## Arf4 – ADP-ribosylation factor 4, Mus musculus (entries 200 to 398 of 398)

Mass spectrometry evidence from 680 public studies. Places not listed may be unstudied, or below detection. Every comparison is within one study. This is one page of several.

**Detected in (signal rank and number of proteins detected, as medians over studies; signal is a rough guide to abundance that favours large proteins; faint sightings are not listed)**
NCU10K cells [rank 1400 of 3600 (1 study)]
MutuDC cells [rank 1800 of 6400 (1 study)]
T-cell blasts [rank 1500 of 4100 (1 study)]
spinal cord [rank 1300 of 3400 (4 studies, 620 to 2400)]
liver sinusoidal endothelial cells [rank 1900 of 6500 (1 study)]
embryonic stem cells [rank 1600 of 5000 (24 studies, middle half 820 to 2200)]
iKras PDAC cells [rank 1700 of 5100 (1 study)]
C2C12 myoblasts [rank 960 of 1700 (1 study)]
blastocyst [rank 1700 of 5200 (2 studies, 1500 to 1800)]
hippocampus [rank 1500 of 4300 (35 studies, middle half 1200 to 2100)]
cerebral cortex [rank 1600 of 4500 (11 studies, middle half 1400 to 3000)]
Ba/F3 cells [rank 1700 of 4900 (3 studies, 1600 to 2400)]
osteoclasts [rank 1400 of 3400 (1 study)]
right ventricle [rank 1600 of 4600 (3 studies, 1300 to 2500)]
bone marrow pro/pre-B cells [rank 1600 of 4200 (1 study)]
blood basophils [rank 1500 of 3700 (1 study)]
CGR8 cells [rank 1900 of 6000 (1 study)]
lineage-negative bone marrow cells [rank 1500 of 4000 (1 study)]
skeletal muscle [rank 1700 of 4600 (5 studies, 810 to 2100)]
monocytic MDSCs [rank 1100 of 1900 (1 study)]
naive CD8+ T cells [rank 1700 of 4700 (2 studies, 1300 to 2100)]
B cells [rank 2000 of 6800 (2 studies, 1800 to 2300)]
gastruloids [rank 1800 of 5000 (1 study)]
kidney medullary cells [rank 1600 of 4200 (1 study)]
corpus callosum [rank 1800 of 5100 (2 studies, 1200 to 2400)]
EpH4 cells [rank 1100 of 1800 (1 study)]
spleen B cells [rank 1900 of 5900 (2 studies, 1900 to 2000)]
mIMCD-3 cells [rank 1800 of 5100 (2 studies, 1000 to 2600)]
right atrium [rank 1900 of 5500 (2 studies, 1600 to 2100)]
lung tumor [rank 1800 of 5000 (2 studies)]
peripheral nerve [rank 1400 of 2900 (1 study)]
medial forebrain bundle [rank 1000 of 1500 (1 study)]
soleus muscle [rank 1800 of 4500 (4 studies, 1300 to 2400)]
brain [rank 2000 of 5600 (34 studies, middle half 1200 to 2600)]
T cells [rank 2100 of 6100 (3 studies, 1000 to 3100)]
gastrocnemius muscle [rank 1700 of 4100 (3 studies, 540 to 2500)]
left atrium [rank 2000 of 5300 (2 studies, 1900 to 2000)]
spermatogonia [rank 2100 of 5900 (2 studies, 1200 to 3100)]
mixed forebrain culture [rank 1600 of 3300 (1 study)]
heart infarct border zone [rank 1500 of 2900 (1 study)]
dentate gyrus granule cell layer [rank 1700 of 3700 (1 study)]
saliva [rank 1500 of 2700 (1 study)]
alveolar type 2 cells [rank 1800 of 3700 (1 study)]
heart [rank 1900 of 4200 (22 studies, middle half 1300 to 2400)]
macrophages [rank 2200 of 5500 (2 studies, 1000 to 3300)]
muscle [rank 1700 of 3500 (2 studies, 1700 to 1800)]
hippocampal CA pyramidal cell layer [rank 1800 of 3800 (1 study)]
colon epithelium (Mus musculus with Citrobacter rodentium) [rank 2400 of 6300 (1 study)]
KP-1 cells [rank 1800 of 3600 (1 study)]
quadriceps muscle [rank 2000 of 4700 (2 studies, 1300 to 2700)]
forebrain [rank 2600 of 7600 (1 study)]
small cell lung cancer cells [rank 2300 of 5700 (1 study)]
left ventricle [rank 2100 of 4700 (4 studies, 1300 to 2400)]
ML-1 cells [rank 2600 of 7000 (1 study)]
activated T cells [rank 1500 of 2300 (1 study)]
cytotoxic T cells [rank 2500 of 6600 (5 studies, 1500 to 2800)]
glomeruli [rank 3100 of 9700 (1 study)]
naive CD4+ T cells [rank 1700 of 3100 (1 study)]
Th2 cells [rank 2700 of 7100 (1 study)]
bone marrow neutrophils [rank 2000 of 4000 (3 studies, 1400 to 2400)]
N9 microglia [rank 2500 of 6300 (1 study)]
diaphragm [rank 2500 of 6100 (1 study)]
oocytes [rank 2000 of 3700 (3 studies, 500 to 2200)]
nucleus accumbens [rank 1900 of 3400 (2 studies, 1000 to 2800)]
B16 cells [rank 2500 of 5600 (1 study)]
neural retina [rank 2600 of 6200 (2 studies, 2400 to 2800)]
embryo head [rank 2900 of 7400 (1 study)]
lung neutrophils [rank 2100 of 3800 (1 study)]
LLC cells [rank 2500 of 5500 (1 study)]
blood progenitor cells [rank 3100 of 8300 (1 study)]
rectus femoris muscle [rank 1800 of 2700 (1 study)]
NSC-34 cells [rank 2800 of 6300 (1 study)]
prefrontal cortex [rank 2600 of 5600 (4 studies, 1800 to 3000)]
spleen T cells [rank 2000 of 3300 (1 study)]
ventral tegmental area [rank 2200 of 3200 (1 study)]
liver endothelial cells [rank 2500 of 4100 (1 study)]
MII oocytes [rank 2900 of 5200 (2 studies, 2800 to 2900)]
lymph node T cells [rank 3400 of 7000 (1 study)]
calvaria [rank 2800 of 4600 (1 study)]
MH22a cells [rank 3300 of 6300 (1 study)]
B16-F10 cells [rank 3600 of 7400 (1 study)]
heart left ventricle [rank 3100 of 5000 (3 studies, 920 to 3100)]
thalamus [rank 4100 of 8800 (1 study)]
cultured hippocampal neurons [rank 2900 of 4400 (1 study)]
late 1-cell embryo [rank 3200 of 5200 (2 studies, 2900 to 3500)]
hippocampal graft (Homo sapiens with Mus musculus) [rank 4100 of 7600 (1 study)]
forearm bone [rank 4100 of 6400 (1 study)]
bone marrow inflammatory monocytes [rank 4400 of 6700 (1 study)]

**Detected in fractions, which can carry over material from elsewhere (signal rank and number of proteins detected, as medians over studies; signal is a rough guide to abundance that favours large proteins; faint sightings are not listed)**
cortical neuron neurites, neurites [rank 170 of 4500 (1 study)]
striatum, synaptosomes [rank 270 of 7800 (1 study)]
cortical neuron soma, soma [rank 260 of 5800 (1 study)]
stem cells, chromatin [rank 290 of 4300 (1 study)]
tail tendon, soluble fraction [rank 230 of 2600 (1 study)]
dental epithelium, cytoplasm [rank 160 of 790 (1 study)]
embryonic stem cells, nucleus [rank 400 of 4200 (1 study)]
cultured cancer cell lines, extracellular vesicles [rank 240 of 1400 (1 study)]
C2C12 cells, cytoplasm [rank 550 of 6900 (1 study)]
bone marrow, cytoplasm [rank 590 of 7300 (1 study)]
embryonic fibroblasts, cytoplasm [rank 310 of 2000 (1 study)]
GT1-7 cells, light organelle pellet [rank 430 of 3500 (1 study)]
Melan-A cells, extracellular vesicles [rank 210 of 830 (1 study)]
bone marrow, membranes [rank 690 of 8500 (1 study)]
tail tendon, high salt/SDS extract [rank 260 of 1100 (1 study)]
brain endothelial cells, extracellular vesicles [rank 600 of 4900 (1 study)]
B16-F10 cells, extracellular vesicles [rank 320 of 1300 (1 study)]
hippocampus, cytosol [rank 780 of 7800 (1 study)]
pancreas, extracellular matrix-enriched fraction [rank 330 of 1200 (1 study)]
cerebral cortex, cytosol [rank 900 of 8200 (1 study)]
embryonic fibroblasts, membranes [rank 650 of 3700 (1 study)]
gonadal white adipocytes, culture medium [rank 900 of 6900 (1 study)]
T-cell blasts, exosomes [rank 610 of 3100 (1 study)]
brain microvessels, microvascular fragments [rank 1100 of 9100 (1 study)]
liver, membranes [rank 700 of 3500 (1 study)]
GT1-7 cells, mitochondria [rank 750 of 3400 (1 study)]
lung, extracellular vesicles [rank 690 of 2600 (1 study)]
T-cell blasts, T-cell immunological synaptosomes [rank 770 of 3300 (1 study)]
lung, nuclear extract [rank 1200 of 7400 (1 study)]
embryonic stem cells, chromatin [rank 1200 of 6100 (2 studies, 1100 to 1300)]
pancreas, soluble fraction [rank 1000 of 4000 (1 study)]
liver, nuclear extract [rank 1400 of 6500 (1 study)]
E0771 LM2 cells, plasma membrane [rank 980 of 3300 (1 study)]
hippocampus, synaptosomes [rank 1400 of 6600 (2 studies, 1100 to 1700)]
cerebral cortex, synaptosomes [rank 1700 of 8100 (1 study)]
liver, cytoplasm [rank 1600 of 6600 (1 study)]
kidney, nuclear extract [rank 1700 of 7200 (1 study)]

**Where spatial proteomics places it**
cytosol (UniProt gives Golgi and membrane) [E14TG2a cells]
actin-binding proteins (UniProt gives Golgi and membrane) [cortical neurons]
cytoplasm (UniProt gives Golgi and membrane) [liver]

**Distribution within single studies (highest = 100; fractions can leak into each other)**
left atrium 100, right atrium 74, right ventricle 21, left ventricle 16
spleen 100, lung 40, kidney 23, thymus 21
blastocyst 100, morula 65, MII oocytes 43, late 1-cell embryo 39, down to late 2-cell embryo 36
cultured microglia 100, microglia 65, BV-2 cells 30
stomach 100, large intestine 85, subcutaneous white adipose tissue 63, gonadal adipose tissue 62, down to heart 6
fractions of neural stem cells: whole 100, cytosol 66, nucleus 29
fractions of 4T1 cells: small extracellular vesicles 100, large extracellular vesicles 83, blebbisomes 79, 2800 g pellet 35, down to motile vesicles 24

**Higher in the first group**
trametinib plus nintedanib (3 days) vs untreated, in secreted proteins in concentrated culture supernatant of mouse 9091 pancreatic cancer cells: 1.6x (n=3)
trametinib plus nintedanib (7 days) vs untreated, in secreted proteins in concentrated culture supernatant of mouse 9091 pancreatic cancer cells: 1.8x (n=3)
leukemia with homozygous mutant IL7R vs control pro/pre-B cells, in sorted CD45-intermediate B220-intermediate IgM-negative pro- and pre-B cell precursors from bone marrow of mice: 1.6x (n=3)
Igf2 GGCT motif deletion vs wild type, in C2C12 mouse myoblast cell lysates: 1.5x
CD3/CD28 activation for 24 h vs non-stimulated, empty vector, in primary CD4+ T cells from mice transduced with an empty vector: 1.6x (n=4)
Beng50 vs untreated, wild-type cells, in cultured mouse cells with wild-type ZNG1: 1.7x (n=4)
ZNG1 mutant vs wild type, both with Beng50, in cultured mouse cells with mutant ZNG1 vs cultured mouse cells with wild-type ZNG1: 2x (n=4)
8 weeks high-fat diet vs 8 weeks regular chow, in epididymal visceral white adipose tissue of mice: 2.5x (n=5)
4 weeks high-fat diet then 4 weeks chow vs 8 weeks regular chow, in epididymal visceral white adipose tissue of mice: 1.7x (n=5)
Bud23 knockout (Mck-Cre) vs Cre-negative littermate control, in hearts of 26-day-old Bud23 fl/fl mice: 2x (n=3)
heterozygous Chchd10 mutant knock-in vs wild type, in heart tissue of mice: 1.7x (n=4)
AAV wild-type Rbm20 vs PBS, in wild-type mice, in hearts of mice: 1.3x (n=4)
Foxn1 overexpression vs GFP control, both in normoxia, in cultured mouse keratinocytes co-cultured with dermal fibroblasts: 1.8x
Foxn1 overexpression vs GFP control, both in hypoxia, in cultured mouse keratinocytes co-cultured with dermal fibroblasts: 1.8x
unilateral ureteral obstruction vs sham operation, in kidney of adult mice: 1.5x (n=5)
CCl4 vs olive oil control, in liver of male C57BL/6 mice: 1.3x (n=3)
MYC-driven hepatocellular carcinoma (MYC on) vs normal liver (MYC off), in liver of LAP-tTA/tetO-MYC mice: 3.4x (n=9)
HPRT1 DsiRNA lipid nanoparticles vs no lipid nanoparticles, LDLR knockout, in liver of mice: 2x (n=3)
hepatocyte Tsc1 knockout with RagA GTP vs wild type, in livers of adult female mice after 24 h fasting: 1.4x (n=4)
hepatocyte-specific Atg7 knockout vs control, in cytoplasmic fraction of livers from 3-month-old C57BL/6 mice: 2.1x
hepatocyte Atg7 knockout with p62 S351A vs control, in cytoplasmic fraction of livers from 3-month-old C57BL/6 mice: 2x
hepatocyte Atg7 knockout with p62 T352A vs control, in cytoplasmic fraction of livers from 3-month-old C57BL/6 mice: 1.5x
Neisseria OMVs (50 µg/mL, 24 h) vs PBS, in mouse macrophages in culture: 1.7x (n=3)
LPS (100 ng/ml, 24 h) vs untrained, in macrophages differentiated in culture from mouse Hoxb8 progenitors with M-CSF: 2.1x (n=4)
poly(I:C) (10 µg/ml, 24 h) vs untrained, in macrophages differentiated in culture from mouse Hoxb8 progenitors with M-CSF: 2.3x (n=4)
IgE, IL-4 and IL-33 vs untreated, in cultured primary mouse mast cells: 1.7x (n=4)
8F mini-oocytes (day 21) vs in vivo fully grown oocytes, in oocyte-like cells (mini-oocytes) induced in culture from mouse embryonic stem cells vs fully grown oocytes collected from ovaries of mice: 3.2x (n=3)
CpG vs mock, in MutuDC dendritic cell line from mouse: 2.2x (n=3)
beta-cell Atg7 knockout vs littermate control, in islets of Langerhans from young adult mice: 1.5x (n=3)
24 h 2D culture of primary hepatocytes vs whole liver, in primary hepatocytes isolated from liver of adult male C57BL/6NTac mice and 2D-cultured vs liver of adult male C57BL/6NTac mice: 3x (n=8)
Pkp2 conditional knockout vs control, in right ventricle of mice: 1.7x (n=5)
zygotene vs leptotene spermatocytes, in sorted male germ cells from mouse testis: 1.9x (n=3)

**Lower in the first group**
low-quality vs standard-quality feeder layer, medium at 6 h, in conditioned medium of lethally irradiated mouse 3T3-J2 fibroblast feeder cells: 6.3x (n=3)
quizartinib (24 h) vs untreated, in mouse Ba/F3 cells expressing FLT3-ITD with the insertion in the juxtamembrane domain: quantified only in JMD untreated (n=4)
4 weeks vs 1 week of age, in brain of C57BL/6J mice: 1.7x (n=9)
methionine-deprived diet vs control diet, both after ischemia-reperfusion injury, in kidney of male mice: 1.5x (n=3)
DEN-induced tumor vs saline-treated liver, in mitochondria isolated from liver of adult C3H/HeJ mice: 2x (n=8)
NPLC0393 vs no NPLC0393, both with CCl4, in liver of male C57BL/6 mice: 1.5x (n=3)
postnatal day 5 vs day 2, in oocytes isolated from mouse ovaries: 1.6x (n=6)

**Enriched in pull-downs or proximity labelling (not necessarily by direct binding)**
anti-GR pull-down vs IgG pull-down, in wild-type cells, in anti-GR ChIP pull-downs from mouse embryonic fibroblasts: quantified only in wild-type GR (n=3)
ATG7(2) pull-down vs empty vector pull-down, in anti-FLAG pull-downs from Atg7 knockout mouse embryonic fibroblasts: 3.2x (n=3)
BMAL1 pull-down vs IgG control, ZT4, in chromatin immunoprecipitates from formaldehyde-crosslinked lung of C57BL/6N mice: quantified only in BMAL1 ZT4 (n=3)
wild-type Cplx4 peptide pull-down vs SNARE-binding-deficient mutant Cplx4 peptide pull-down, in Cplx4 peptide affinity purifications from detergent extracts of adult mouse retina: 2.2x (n=6, technical repeats)

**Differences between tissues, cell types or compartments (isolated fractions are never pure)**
MoVes vs small EVs, in extracellular vesicles from mouse 4T1 breast cancer cells: 3.7x lower (n=3)
MoVes vs large EVs, in extracellular vesicles from mouse 4T1 breast cancer cells: 3.8x lower (n=3)
isolated brain endothelial cells vs full brain tissue, in Mus musculus: 2.4x higher (n=4)
cerebellum vs frontal cortex, in Mus musculus: 2x higher (n=8)
kidney vs brain, in Mus musculus: 1.6x higher (n=2)
left atrium vs left ventricle, in heart tissue of mice: 6.4x higher (n=3)
liver vs brain, in Mus musculus: 1.4x higher (n=2)
liver vs brain, in Mus musculus: 1.6x higher (n=2)
lung vs liver, in Mus musculus membranes: 2.3x higher (n=3)
nucleus vs whole cell input, in mouse neural stem cells: 3.4x lower (n=4)
nucleus vs cytosol, in mouse neural stem cells: 2.3x lower (n=4)
right atrium vs right ventricle, in heart tissue of mice: 3.4x higher (n=3)
TIS vs parental cell lysate, in Mus musculus T-cell blasts: 3.8x higher (n=3)
exosomes vs parental cell lysate, in Mus musculus T-cell blasts: 8.1x higher (n=3)
TIS vs parental cell lysate, in Mus musculus T-cell blasts: 6.7x higher (n=3)
exosomes vs parental cell lysate, in Mus musculus T-cell blasts: 2.6x higher (n=3)
tendon vs muscle-tendon junction, in soleus muscle of mice, dissected into parts: 6.6x higher (n=4)
thymus vs spleen, in Mus musculus: 5.4x lower (n=3)

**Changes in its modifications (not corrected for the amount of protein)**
S147 phosphorylation (P61750): dexamethasone vs untreated, both unstimulated, in mouse 3T3-L1 adipocytes differentiated in culture: 2.1x lower (n=4)
S147 phosphorylation (P61750): Fgfr2 lacking exon 18 overexpression vs GFP, in mouse NMuMG mammary epithelial cells stably expressing the indicated construct: quantified only in Fgfr2-dE18 (n=4)